# Cysteine and glycine rich protein 2 (CSRP2), Equus caballus

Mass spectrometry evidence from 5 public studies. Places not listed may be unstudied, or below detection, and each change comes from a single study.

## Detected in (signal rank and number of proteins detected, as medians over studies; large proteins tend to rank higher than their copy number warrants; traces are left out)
dental pulp | #420 of 880 (1 study)
myofibroblasts | #960 of 3200 (1 study)
deep digital flexor tendon | #1300 of 3900 (1 study)
common digital extensor tendon | #1300 of 3800 (1 study)
superficial digital flexor tendon | #1500 of 4600 (1 study)
left ventricle | #1700 of 3600 (2 studies, 360 to 3000)
left atrium | #1800 of 3800 (2 studies, 540 to 3000)
right atrium | #1800 of 3900 (2 studies, 420 to 3200)
right ventricle | #2900 of 4600 (1 study)